# Plasmodium falciparum PF3D7_1334200, Chaperone binding protein, putative

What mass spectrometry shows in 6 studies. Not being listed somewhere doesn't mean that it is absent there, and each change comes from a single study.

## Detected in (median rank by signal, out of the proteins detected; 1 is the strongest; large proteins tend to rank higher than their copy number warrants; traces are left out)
- asexual blood stage (Plasmodium falciparum with Homo sapiens)  #520 of 5900 (1 study)
- cultured cells  #650 of 3800 (2 studies, 510 to 790)
- stage V gametocytes  #630 of 2300 (1 study)
- gametocytes  #1200 of 3300 (2 studies, 580 to 1800)
- cultured cells (Plasmodium falciparum with Homo sapiens)  #1800 of 2600 (1 study)